Title: Chlorocebus sabaeus LMAN1 (Lectin, mannose binding 1)

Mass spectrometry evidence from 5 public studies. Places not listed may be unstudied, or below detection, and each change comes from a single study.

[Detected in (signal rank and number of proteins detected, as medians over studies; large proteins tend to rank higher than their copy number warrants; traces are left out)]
* Vero E6 cells (Chlorocebus sabaeus with Severe acute respiratory syndrome coronavirus 2) | #430 of 2900 (4 studies, 75 to 1900)
* COS-7 cells | #930 of 7900 (1 study)
* Vero E6 cells | #1200 of 5100 (2 studies, 50 to 2400)